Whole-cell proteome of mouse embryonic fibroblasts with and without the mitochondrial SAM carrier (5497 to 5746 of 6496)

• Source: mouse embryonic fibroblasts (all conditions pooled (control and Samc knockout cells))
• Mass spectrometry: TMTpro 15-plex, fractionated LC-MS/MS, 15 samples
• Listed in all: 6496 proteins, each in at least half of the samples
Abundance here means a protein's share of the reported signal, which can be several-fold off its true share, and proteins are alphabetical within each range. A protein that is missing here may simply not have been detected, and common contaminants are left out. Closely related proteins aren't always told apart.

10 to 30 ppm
gene name	accession	protein
0610012G03Rik	A0A0J9YTR2	RIKEN cDNA 0610012G03 gene
Abcb7	Q61102	Iron-sulfur clusters transporter ABCB7, mitochondrial
Abhd11	Q8K4F5	sn-1-specific diacylglycerol lipase ABHD11
Actr8	Q8R2S9	Actin-related protein 8
Acy3	Q91XE4	N-acyl-aromatic-L-amino acid amidohydrolase (carboxylate-forming)
Adat3	Q6PAT0	Probable inactive tRNA-specific adenosine deaminase-like protein 3
Adgra2	Q91ZV8	Adhesion G protein-coupled receptor A2
Adh7	Q64437	All-trans-retinol dehydrogenase [NAD(+)] ADH7
Alg10b	Q3UGP8	Dol-P-Glc:Glc(2)Man(9)GlcNAc(2)-PP-Dol alpha-1,2-glucosyltransferase
Alg9	Q8VDI9	Alpha-1,2-mannosyltransferase ALG9
Ambra1	A2AH22	Activating molecule in BECN1-regulated autophagy protein 1
Anapc16	Q9CPV2	Anaphase-promoting complex subunit 16
Aptx	Q7TQC5	Aprataxin
Arhgap11a	Q80Y19	Rho GTPase-activating protein 11A
Arhgap31	A6X8Z5	Rho GTPase-activating protein 31
Arl5a/Arl5b	Q80ZU0	ADP-ribosylation factor-like protein 5A
Arl6ip1	Q9JKW0	ADP-ribosylation factor-like protein 6-interacting protein 1
Arl8a	Q8VEH3	ADP-ribosylation factor-like protein 8A
Arrb2	Q91YI4	Beta-arrestin-2
Atf1	P81269	Cyclic AMP-dependent transcription factor ATF-1
Atpaf2	Q91YY4	ATP synthase mitochondrial F1 complex assembly factor 2
B4galnt2	Q09199	Beta-1,4 N-acetylgalactosaminyltransferase 2
Bard1	O70445	BRCA1-associated RING domain protein 1
Bloc1s1	O55102	Biogenesis of lysosome-related organelles complex 1 subunit 1
Borcs5	Q9D920	BLOC-1-related complex subunit 5
Borcs6	Q9D6W8	BLOC-1-related complex subunit 6
Braf	P28028	Serine/threonine-protein kinase B-raf
Brd9	Q3UQU0	Bromodomain-containing protein 9
C1galt1c1	Q9JMG2	C1GALT1-specific chaperone 1
Ca13	Q9D6N1	Carbonic anhydrase 13
Cabin1	G3X8Q1	Calcineurin binding protein 1, isoform CRA_a
Camlg	P49070	Guided entry of tail-anchored proteins factor CAMLG
Cars2	Q8BYM8	Probable cysteine--tRNA ligase, mitochondrial
Cbx2	P30658	Chromobox protein homolog 2
Ccdc127	Q3TC33	Coiled-coil domain-containing protein 127
Ccdc77	Q9CZH8	Coiled-coil domain-containing protein 77
Ccdc9b	A3KGF9	Coiled-coil domain-containing protein 9B
Cdc42se1	Q8BHL7	CDC42 small effector protein 1
Cdkal1	Q91WE6	Threonylcarbamoyladenosine tRNA methylthiotransferase
Cdkn1a	P39689	Cyclin-dependent kinase inhibitor 1
Cdr2l	A2A6T1	Cerebellar degeneration-related protein 2-like
Cenpu	Q8C4M7	Centromere protein U
Cgn	P59242	Cingulin
Chid1	Q922Q9	Chitinase domain-containing protein 1
Chmp4c	Q9D7F7	Charged multivesicular body protein 4c
Chpf2	Q3UU43	Hexosyltransferase
Ciz1	Q8VEH2	CDKN1A-interacting zinc finger protein 1
Cmtr2	Q8BWQ4	Cap-specific mRNA (nucleoside-2'-O-)-methyltransferase 2
Cnst	Q8CBC4	Consortin
Coprs	Q9CQ13	Coordinator of PRMT5 and differentiation stimulator
Coq5	Q9CXI0	2-methoxy-6-polyprenyl-1,4-benzoquinol methylase, mitochondrial
Coq7	P97478	NADPH-dependent 3-demethoxyubiquinone 3-hydroxylase, mitochondrial
Cox20	Q9D7J4	Cytochrome c oxidase assembly protein COX20, mitochondrial
Cpq	Q9WVJ3	Carboxypeptidase Q
Creb5	Q8K1L0	Cyclic AMP-responsive element-binding protein 5
Crim1	Q9JLL0	Cysteine-rich motor neuron 1 protein
Crtc2	Q3U182	CREB-regulated transcription coactivator 2
Csf1	P07141	Macrophage colony-stimulating factor 1
Custos	Q3UY34	Protein CUSTOS
Cyhr1	Q9QXA1	Cysteine and histidine-rich protein 1
Dedd	Q9Z1L3	Death effector domain-containing protein
Dhps	Q3TXU5	Deoxyhypusine synthase
Dhx40	Q6PE54	Probable ATP-dependent RNA helicase DHX40
Dnase2	P56542	Deoxyribonuclease-2-alpha
Dop1a	Q8BL99	Protein DOP1A
Dph7	Q9CYU6	Diphthine methyltransferase
Dtnbp1	Q91WZ8	Dysbindin
Dtx2	Q8R3P2	Probable E3 ubiquitin-protein ligase DTX2
Edrf1	Q6GQV7	Erythroid differentiation-related factor 1
Eef1akmt2	Q9D853	EEF1A lysine methyltransferase 2
Eif4ebp2	P70445	Eukaryotic translation initiation factor 4E-binding protein 2
Elovl1	Q9JLJ5	Very long chain fatty acid elongase 1
Epb41l5	Q8BGS1	Band 4.1-like protein 5
Etnk1	Q9D4V0	Ethanolamine kinase 1
Fam210a	Q8BGY7	Protein FAM210A
Fgf2	P15655	Fibroblast growth factor 2
Fhdc1	Q3ULZ2	FH2 domain-containing protein 1
Firrm	Q3TQQ9	FIGNL1-interacting regulator of recombination and mitosis
Fkbp14	P59024	Peptidyl-prolyl cis-trans isomerase FKBP14
Foxc2	Q61850	Forkhead box protein C2
Foxo1	Q9R1E0	Forkhead box protein O1
Galns	Q571E4	N-acetylgalactosamine-6-sulfatase
Gan	Q8CA72	Gigaxonin
Gemin6	Q9CX53	Gem-associated protein 6
Gins1	Q9CZ15	DNA replication complex GINS protein PSF1
Gm11639	A0A1D5RLM8	Predicted gene 11639
Gm20441	G3UYJ7	Predicted gene 20441
Gm49345	B8JJX8	Predicted gene, 49345
Grpel2	O88396	GrpE protein homolog 2, mitochondrial
Helq	Q2VPA6	Helicase POLQ-like
Hira	Q61666	Protein HIRA
Hmgxb4	Q80Y32	HMG box domain-containing 4
Hs6st2	Q80UW0	Heparan-sulfate 6-O-sulfotransferase 2
Hscb	Q8K3A0	Iron-sulfur cluster co-chaperone protein HscB
Id3	P41133	DNA-binding protein inhibitor ID-3
Ift81	O35594	Intraflagellar transport protein 81 homolog
Igsf10	Q3V1M1	Immunoglobulin superfamily member 10
Igsf8	Q8R366	Immunoglobulin superfamily member 8
Impa2	Q91UZ5	Inositol monophosphatase 2
Ing4	Q8C0D7	Inhibitor of growth protein 4
Ing5	Q9D8Y8	Inhibitor of growth protein 5
Irf9	Q61179	Interferon regulatory factor 9
Irs2	P81122	Insulin receptor substrate 2
Kat5	Q8CHK4	Histone acetyltransferase KAT5
Kcmf1	Q80UY2	E3 ubiquitin-protein ligase KCMF1
Kirrel2	Q7TSU7	Kin of IRRE-like protein 2
Kptn	Q8VCX6	KICSTOR complex protein kaptin
Krit1	Q6S5J6	Krev interaction trapped protein 1
Larp1b	F6U5V1	La ribonucleoprotein domain family, member 1B
Lgals8	Q9JL15	Galectin-8
Lmf1	Q3U3R4	Lipase maturation factor 1
Lpcat1	Q3TFD2	Lysophosphatidylcholine acyltransferase 1
Lrrc57	Q9D1G5	Leucine-rich repeat-containing protein 57
Lrrk2	Q5S006	Leucine-rich repeat serine/threonine-protein kinase 2
Map1lc3a	Q91VR7	Microtubule-associated protein 1 light chain 3 alpha
Map3k3	Q61084	Mitogen-activated protein kinase kinase kinase 3
Masp1	P98064	Mannan-binding lectin serine protease 1
Mau2	Q9D2X5	MAU2 chromatid cohesion factor homolog
Mcm10	Q0VBD2	Protein MCM10 homolog
Mcrip2	Q9CQB2	MAPK regulated corepressor interacting protein 2
Med18	Q9CZ82	Mediator of RNA polymerase II transcription subunit 18
Mettl2	Q8BMK1	tRNA N(3)-cytidine methyltransferase METTL2
Mfsd1	Q9DC37	Lysosomal dipeptide transporter MFSD1
Micos10	Q7TNS2	MICOS complex subunit Mic10
Mif4gd	Q3UBZ5	MIF4G domain-containing protein
Mpdu1	Q9R0Q9	Mannose-P-dolichol utilization defect 1 protein
Mrpl30	Q9D7N6	Large ribosomal subunit protein uL30m
Mrpl52	Q9D0Y8	Large ribosomal subunit protein mL52
Mrrf	Q9D6S7	Ribosome-recycling factor, mitochondrial
Mtbp	Q8BJS8	Mdm2-binding protein
Mterf3	Q8R3J4	Transcription termination factor 3, mitochondrial
Mysm1	Q69Z66	Deubiquitinase MYSM1
N4bp2	F8VQG7	NEDD4-binding protein 2
Nbeal1	E9PYP2	Neurobeachin-like 1
Ndufaf3	Q9JKL4	NADH dehydrogenase [ubiquinone] 1 alpha subcomplex assembly factor 3
Nf2	P46662	Merlin
Nfatc2ip	O09130	NFATC2-interacting protein
Nfya	P23708	Nuclear transcription factor Y subunit alpha
Npcd	F8VQB8	Neuronal pentraxin chromo domain
Npr2	Q6VVW5	Atrial natriuretic peptide receptor 2
Nr2f6	P43136	Nuclear receptor subfamily 2 group F member 6
Nsmce4a	G3XA30	Non-structural maintenance of chromosomes element 4
Ormdl2/Ormdl1	Q9CQZ0	ORM1-like protein 2
Parvb	Q9ES46	Beta-parvin
Pde4dip	Q80YT7	Myomegalin
Pdf	S4R2K0	Peptide deformylase, mitochondrial
Peg10	Q7TN75	Retrotransposon-derived protein PEG10
Phlpp1	Q8CHE4	PH domain leucine-rich repeat-containing protein phosphatase 1
Pibf1	E9Q6K3	Progesterone immunomodulatory-binding factor 1
Plaur	P35456	Urokinase plasminogen activator surface receptor
Pnpla6	Q3TRM4	Patatin-like phospholipase domain-containing protein 6
Pole4	Q9CQ36	DNA polymerase epsilon subunit 4
Ppp1r12b	Q8BG95	Protein phosphatase 1 regulatory subunit 12B
Prdm2	A2A7B5	PR domain-containing 2, with ZNF domain
Prkg2	Q61410	cGMP-dependent protein kinase 2
Prpf40b	Q80W14	Pre-mRNA-processing factor 40 homolog B
Prr3	Q811B5	Proline-rich protein 3
Psmg4	P0C7N9	Proteasome assembly chaperone 4
Pts	Q9R1Z7	6-pyruvoyl tetrahydrobiopterin synthase
Pxk	Q8BX57	PX domain-containing protein kinase-like protein
Pygl	Q9ET01	Glycogen phosphorylase, liver form
Q3UE31	Q3UE31	Uncharacterized protein KIAA0930 homolog
Q80WR5	Q80WR5	UPF0688 protein C1orf174 homolog
Rab3d	P35276	Ras-related protein Rab-3D
Rab4a	P56371	Ras-related protein Rab-4A
Rad17	Q6NXW6	Cell cycle checkpoint protein RAD17
Raf1	Q99N57	RAF proto-oncogene serine/threonine-protein kinase
Ralgapa1	Q6GYP7	Ral GTPase-activating protein subunit alpha-1
Rarg	P18911	Retinoic acid receptor gamma
Rcc1l	Q9CYF5	RCC1-like G exchanging factor-like protein
Rcor3	Q6PGA0	REST corepressor 3
Reep4	Q8K072	Receptor expression-enhancing protein 4
Rfk	Q8CFV9	Riboflavin kinase
Rgl2	Q61193	Ral guanine nucleotide dissociation stimulator-like 2
Ring1	O35730	E3 ubiquitin-protein ligase RING1
Rpusd4	Q9CWX4	Pseudouridylate synthase RPUSD4, mitochondrial
Rsbn1	Q80T69	Lysine-specific demethylase 9
Rtn4ip1	Q924D0	NAD(P)H oxidoreductase RTN4IP1, mitochondrial
Rybp/Yaf2	Q8CCI5	RING1 and YY1-binding protein
Sapcd2	Q9D818	Suppressor APC domain-containing protein 2
Sco2	Q8VCL2	Protein SCO2 homolog, mitochondrial
Sdc4	O35988	Syndecan-4
Sec61g	P60060	Protein transport protein Sec61 subunit gamma
Selenoo	Q9DBC0	Protein adenylyltransferase SelO, mitochondrial
Senp1	P59110	Sentrin-specific protease 1
Serf2/Serf1	P84102	Small EDRK-rich factor 2
Slc25a46	Q9CQS4	Mitochondrial outer membrane protein SLC25A46
Slc35b1	P97858	Solute carrier family 35 member B1
Slc39a11	Q8BWY7	Zinc transporter ZIP11
Slc66a3	Q8C6U2	Solute carrier family 66 member 3
Slc7a3	P70423	Cationic amino acid transporter 3
Smpdl3b	P58242	Acid sphingomyelinase-like phosphodiesterase 3b
Smug1	Q6P5C5	Single-strand selective monofunctional uracil DNA glycosylase
Snrnp35	Q9D384	U11/U12 small nuclear ribonucleoprotein 35 kDa protein
Speg	Q62407	Striated muscle-specific serine/threonine-protein kinase
Srf	Q9JM73	Serum response factor
Stk17b	Q8BG48	Serine/threonine-protein kinase 17B
Stxbp4	Q9WV89	Syntaxin-binding protein 4
Sugp2	Q8CH09	SURP and G-patch domain-containing protein 2
Supt3	Q8BVY4	Suppressor of Ty 3
Sync	Q9EPM5	Syncoilin
Synm	Q70IV5	Synemin
Szt2	A2A9C3	KICSTOR complex protein SZT2
Taf12	Q8VE65	Transcription initiation factor TFIID subunit 12
Taf3	Q5HZG4	Transcription initiation factor TFIID subunit 3
Tap2	P36371	Antigen peptide transporter 2
Tbc1d25	A1A5B6	TBC1 domain family member 25
Tdg	P56581	G/T mismatch-specific thymine DNA glycosylase
Tdp2	Q9JJX7	Tyrosyl-DNA phosphodiesterase 2
Tex2	Q6ZPJ0	Testis-expressed protein 2
Tfeb	Q9R210	Transcription factor EB
Tgfb3	P17125	Transforming growth factor beta-3 proprotein
Tgfbr2	Q62312	TGF-beta receptor type-2
Tgif1	P70284	Homeobox protein TGIF1
Tmco1	Q921L3	Calcium load-activated calcium channel
Tmem120a	Q8C1E7	Transmembrane protein 120A
Tmem70	Q921N7	Transmembrane protein 70, mitochondrial
Tom1l1	Q923U0	TOM1-like protein 1
Tomm6	Q9CQN3	Mitochondrial import receptor subunit TOM6 homolog
Tpmt	O55060	Thiopurine S-methyltransferase
Traf3ip1	Q149C2	TRAF3-interacting protein 1
Traf5	P70191	TNF receptor-associated factor 5
Traf6	P70196	TNF receptor-associated factor 6
Tspan4	Q9DCK3	Tetraspanin-4
Ttc19	Q8CC21	Tetratricopeptide repeat protein 19, mitochondrial
Ttf1	Q62187	Transcription termination factor 1
Tti2	Q8BGV4	TELO2-interacting protein 2
Tubgcp5	Q8BKN5	Gamma-tubulin complex component 5
Ube3b	Q9ES34	Ubiquitin-protein ligase E3B
Ubiad1	Q9DC60	UbiA prenyltransferase domain-containing protein 1
Ubtd2/Ubtd1	Q6PGH0	Ubiquitin domain-containing protein 2
Unc80	Q8BLN6	Protein unc-80 homolog
Usp22	Q5DU02	Ubiquitin carboxyl-terminal hydrolase 22
Vars2	Q3U2A8	Valine--tRNA ligase, mitochondrial
Vps72	Q62481	Vacuolar protein sorting-associated protein 72 homolog
Vti1a	O89116	Vesicle transport through interaction with t-SNAREs homolog 1A
Wdr41	Q3UDP0	WD repeat-containing protein 41
Wdr91	Q7TMQ7	WD repeat-containing protein 91
Wipi1	Q8R3E3	WD repeat domain phosphoinositide-interacting protein 1
Wwtr1	Q9EPK5	WW domain-containing transcription regulator protein 1
Ypel5	P62700	Protein yippee-like 5
Zc3h10	Q8R205	Zinc finger CCCH domain-containing protein 10
Zcchc9	Q8R1J3	Zinc finger CCHC domain-containing protein 9
Zdhhc21	Q9D270	Palmitoyltransferase ZDHHC21
Zfand3	Q497H0	AN1-type zinc finger protein 3
Zfhx3	Q61329	Zinc finger homeobox protein 3
Zfp334	A2A4U6	Zinc finger protein 334
Zmat3	O54836	Zinc finger matrin-type protein 3
Znf277	E9Q6D6	Zinc finger protein 277
Znf609	Q8BZ47	Zinc finger protein 609